## PF3D7_0515800 (BolA-like protein, putative), Plasmodium falciparum

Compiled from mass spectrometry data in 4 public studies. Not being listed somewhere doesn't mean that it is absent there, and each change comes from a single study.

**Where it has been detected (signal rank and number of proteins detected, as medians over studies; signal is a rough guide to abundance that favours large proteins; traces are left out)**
cultured cells: rank 1400 of 3800 (2 studies)
asexual blood stage (Plasmodium falciparum with Homo sapiens): rank 1700 of 5900 (1 study)
stage V gametocytes: rank 1500 of 2300 (1 study)